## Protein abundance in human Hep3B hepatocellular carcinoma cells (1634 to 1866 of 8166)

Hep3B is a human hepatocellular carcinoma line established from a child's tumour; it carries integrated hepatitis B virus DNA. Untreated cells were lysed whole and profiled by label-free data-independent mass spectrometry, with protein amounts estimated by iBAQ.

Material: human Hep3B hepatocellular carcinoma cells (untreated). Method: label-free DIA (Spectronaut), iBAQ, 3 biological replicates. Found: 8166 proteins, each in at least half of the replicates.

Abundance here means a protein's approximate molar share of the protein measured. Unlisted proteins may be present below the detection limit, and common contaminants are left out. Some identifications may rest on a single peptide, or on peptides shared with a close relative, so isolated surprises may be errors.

| rank | symbol | amount (ppm) |
| --- | --- | --- |
| 1634 | GCDH | 50 |
| 1635 | ARL2 | 50 |
| 1636 | SUGT1 | 50 |
| 1637 | FAM98B | 50 |
| 1638 | GPD1L | 50 |
| 1639 | POLR2H | 50 |
| 1640 | HAT1 | 50 |
| 1641 | RO60 | 50 |
| 1642 | EMC2 | 50 |
| 1643 | S100A16 | 50 |
| 1644 | TSFM | 50 |
| 1645 | COPS4 | 50 |
| 1646 | SSU72 | 49 |
| 1647 | NAGK | 49 |
| 1648 | DMTN | 49 |
| 1649 | LEMD2 | 49 |
| 1650 | DPP4 | 49 |
| 1651 | PLEK | 49 |
| 1652 | CCDC47 | 49 |
| 1653 | UAP1 | 49 |
| 1654 | ARMC6 | 49 |
| 1655 | RTCA | 49 |
| 1656 | STT3B | 49 |
| 1657 | FAF2 | 49 |
| 1658 | PDE12 | 49 |
| 1659 | SF3B5 | 49 |
| 1660 | DARS2 | 49 |
| 1661 | UQCR10 | 49 |
| 1662 | SNX1 | 49 |
| 1663 | PPIL3 | 49 |
| 1664 | MRPL50 | 49 |
| 1665 | TBRG4 | 49 |
| 1666 | ABCF2 | 49 |
| 1667 | RBM17 | 49 |
| 1668 | NPC2 | 49 |
| 1669 | CNBP | 49 |
| 1670 | PDXDC1 | 48 |
| 1671 | HTATIP2 | 48 |
| 1672 | MRPS18A | 48 |
| 1673 | FAH | 48 |
| 1674 | RPA1 | 48 |
| 1675 | NDUFA9 | 48 |
| 1676 | HDHD3 | 48 |
| 1677 | C3 | 48 |
| 1678 | CAPS | 48 |
| 1679 | RTKN | 48 |
| 1680 | SH3BGRL2 | 48 |
| 1681 | DDX47 | 48 |
| 1682 | CCDC25 | 48 |
| 1683 | GNPNAT1 | 48 |
| 1684 | GNA11 | 48 |
| 1685 | NCAPH | 48 |
| 1686 | NUP54 | 48 |
| 1687 | CHRAC1 | 48 |
| 1688 | SRPRA | 48 |
| 1689 | PPT1 | 48 |
| 1690 | RBM25 | 48 |
| 1691 | KYAT3 | 48 |
| 1692 | DHFR | 48 |
| 1693 | LGALS3BP | 47 |
| 1694 | SLC25A10 | 47 |
| 1695 | ATP6V1G1 | 47 |
| 1696 | NLN | 47 |
| 1697 | C11orf98 | 47 |
| 1698 | DUSP9 | 47 |
| 1699 | NUP37 | 47 |
| 1700 | PRRC2C | 47 |
| 1701 | GNAI3 | 47 |
| 1702 | GNL1 | 47 |
| 1703 | PCLAF | 47 |
| 1704 | OGDH | 47 |
| 1705 | FKBP9 | 47 |
| 1706 | USP39 | 47 |
| 1707 | IQGAP2 | 47 |
| 1708 | CLPX | 47 |
| 1709 | CHMP1A | 47 |
| 1710 | DNAAF5 | 46 |
| 1711 | MRFAP1 | 46 |
| 1712 | ABHD12 | 46 |
| 1713 | CERS2 | 46 |
| 1714 | LAMP2 | 46 |
| 1715 | LYRM7 | 46 |
| 1716 | NCOA5 | 46 |
| 1717 | MRPL24 | 46 |
| 1718 | POLR1C | 46 |
| 1719 | EXOSC1 | 46 |
| 1720 | SMNDC1 | 46 |
| 1721 | MRRF | 46 |
| 1722 | B4GAT1 | 46 |
| 1723 | NDUFS1 | 46 |
| 1724 | LIN28B | 46 |
| 1725 | NDUFB3 | 46 |
| 1726 | CISD2 | 46 |
| 1727 | PYCR2 | 46 |
| 1728 | MRPS22 | 46 |
| 1729 | SEC63 | 46 |
| 1730 | ENOPH1 | 46 |
| 1731 | CTNNBIP1 | 46 |
| 1732 | TRAPPC1 | 46 |
| 1733 | PNPT1 | 46 |
| 1734 | NDUFA11 | 46 |
| 1735 | RAVER1 | 46 |
| 1736 | IDH3A | 46 |
| 1737 | RRM2 | 46 |
| 1738 | PHPT1 | 46 |
| 1739 | TXNRD1 | 46 |
| 1740 | LAMTOR1 | 46 |
| 1741 | TIMM23 | 46 |
| 1742 | CSNK1A1 | 46 |
| 1743 | IRAG2 | 45 |
| 1744 | GNL3 | 45 |
| 1745 | MSH2 | 45 |
| 1746 | GBA1 | 45 |
| 1747 | TTC1 | 45 |
| 1748 | UXS1 | 45 |
| 1749 | CIAO2B | 45 |
| 1750 | CCDC134 | 45 |
| 1751 | TRIM11 | 45 |
| 1752 | RBM10 | 45 |
| 1753 | UBE2G1 | 45 |
| 1754 | ARHGEF2 | 45 |
| 1755 | HIC2 | 45 |
| 1756 | SUPT5H | 45 |
| 1757 | NUDCD2 | 45 |
| 1758 | CYRIB | 45 |
| 1759 | UBE2G2 | 45 |
| 1760 | SLC39A14 | 45 |
| 1761 | MRPL45 | 45 |
| 1762 | CAPN2 | 45 |
| 1763 | ARFGAP1 | 45 |
| 1764 | NIPSNAP2 | 45 |
| 1765 | C11orf54 | 45 |
| 1766 | OSTF1 | 45 |
| 1767 | SMC1A | 45 |
| 1768 | CPOX | 45 |
| 1769 | DCXR | 45 |
| 1770 | SEC13 | 45 |
| 1771 | MOV10 | 45 |
| 1772 | DDX27 | 44 |
| 1773 | MAT2B | 44 |
| 1774 | MRPL4 | 44 |
| 1775 | PRPSAP1 | 44 |
| 1776 | HAS1 | 44 |
| 1777 | HYPK | 44 |
| 1778 | TSR1 | 44 |
| 1779 | NDUFAF3 | 44 |
| 1780 | NXF1 | 44 |
| 1781 | SNRNP27 | 44 |
| 1782 | NAT10 | 44 |
| 1783 | DFFA | 44 |
| 1784 | UTP18 | 44 |
| 1785 | CPD | 44 |
| 1786 | TNS3 | 44 |
| 1787 | MTREX | 44 |
| 1788 | UBE2H | 44 |
| 1789 | TMED4 | 44 |
| 1790 | BCL2L1 | 44 |
| 1791 | FLNC | 44 |
| 1792 | MRPL16 | 44 |
| 1793 | ME1 | 44 |
| 1794 | MYBBP1A | 44 |
| 1795 | MAP4K4 | 44 |
| 1796 | GALNT2 | 44 |
| 1797 | HGS | 44 |
| 1798 | RPA2 | 44 |
| 1799 | SAMM50 | 44 |
| 1800 | ALCAM | 44 |
| 1801 | RRS1 | 44 |
| 1802 | POLR2F | 44 |
| 1803 | MBD3 | 43 |
| 1804 | WIPF2 | 43 |
| 1805 | ELAC2 | 43 |
| 1806 | FLOT1 | 43 |
| 1807 | PES1 | 43 |
| 1808 | TUBA1C | 43 |
| 1809 | COPS6 | 43 |
| 1810 | MAP2K1 | 43 |
| 1811 | CCAR1 | 43 |
| 1812 | EMD | 43 |
| 1813 | RDH11 | 43 |
| 1814 | MIEF1 | 43 |
| 1815 | TXLNA | 43 |
| 1816 | USP7 | 43 |
| 1817 | FAM162A | 43 |
| 1818 | PPP4C | 43 |
| 1819 | NCEH1 | 43 |
| 1820 | STARD10 | 43 |
| 1821 | RNF5 | 43 |
| 1822 | DECR2 | 43 |
| 1823 | PHYHIPL | 43 |
| 1824 | TYMS | 43 |
| 1825 | MAN1A1 | 43 |
| 1826 | CHEK1 | 43 |
| 1827 | NT5C2 | 43 |
| 1828 | UQCRQ | 43 |
| 1829 | UBE2T | 43 |
| 1830 | FLII | 43 |
| 1831 | WDR5 | 43 |
| 1832 | DDI2 | 43 |
| 1833 | TWF2 | 43 |
| 1834 | DAP3 | 43 |
| 1835 | TRIP10 | 42 |
| 1836 | UBLCP1 | 42 |
| 1837 | TARS2 | 42 |
| 1838 | SHPK | 42 |
| 1839 | CTBP1 | 42 |
| 1840 | SSH3 | 42 |
| 1841 | SCFD1 | 42 |
| 1842 | SMTN | 42 |
| 1843 | JMJD6 | 42 |
| 1844 | NDUFB6 | 42 |
| 1845 | CSNK1D | 42 |
| 1846 | TRIP6 | 42 |
| 1847 | BYSL | 42 |
| 1848 | DDRGK1 | 42 |
| 1849 | PDHX | 42 |
| 1850 | TWF1 | 42 |
| 1851 | MRPS16 | 42 |
| 1852 | STAT3 | 42 |
| 1853 | STAP2 | 42 |
| 1854 | OPA1 | 42 |
| 1855 | POGLUT2 | 42 |
| 1856 | EXOSC2 | 42 |
| 1857 | ATP6V1C1 | 42 |
| 1858 | CZIB | 42 |
| 1859 | IRF2BP2 | 42 |
| 1860 | GPC3 | 42 |
| 1861 | MAGT1 | 42 |
| 1862 | NUP155 | 42 |
| 1863 | EXOSC8 | 42 |
| 1864 | COPG2 | 42 |
| 1865 | NUDCD3 | 42 |
| 1866 | ROBO1 | 41 |